Long-chain ketogenic diet versus control diet: plasma acylcarnitines of mice with A375 melanoma xenografts

Mice carrying A375 human melanoma xenografts, a BRAF-mutant line, were switched either to a control diet or to a ketogenic diet once their tumours were established. The ketogenic diet was based on long-chain triglycerides and had a fat-to-carbohydrate-plus-protein ratio of 8:1. Such diets push the body toward fat oxidation and ketone body production. Plasma acylcarnitines were measured with a targeted assay.

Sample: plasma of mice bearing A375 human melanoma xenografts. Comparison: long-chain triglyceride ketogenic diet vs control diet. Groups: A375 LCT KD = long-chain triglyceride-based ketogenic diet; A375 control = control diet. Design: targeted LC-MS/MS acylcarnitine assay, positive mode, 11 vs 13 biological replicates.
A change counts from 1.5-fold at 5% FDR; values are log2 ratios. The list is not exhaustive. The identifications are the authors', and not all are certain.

Of 30 compounds compared, 8 were higher and 1 lower in “A375 LCT KD” than in “A375 control”.

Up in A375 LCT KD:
CAR 18:0; +1.7, 11/11 agree, q=1e-06
CAR 4:0;OH; +1.3, 11/11 agree, q=0.001
CAR 16:0;OH; +0.9, 11/11 agree, q=0.001
CAR 18:2; +0.8, 11/11 agree, q=0.001
CAR 18:0;OH; +0.8, 11/11 agree, q=0.0001
CAR 20:4; +0.7, 11/11 agree, q=0.009
CAR DC5:0;3Me; +0.6, 11/11 agree, q=0.003
CAR 2:0; +0.6, 11/11 agree, q=0.008

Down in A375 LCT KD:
CAR 4:0; -0.8, 10/11 agree, q=0.05

3-Hydroxybutyrylcarnitine rises, consistent with the higher ketone body levels expected on this diet. Several long-chain species also rise, including stearoyl-, linoleoyl- and arachidonoylcarnitine and the hydroxylated C16 and C18 forms, consistent with the greater supply of long-chain fat. Butyrylcarnitine (CAR 4:0) falls.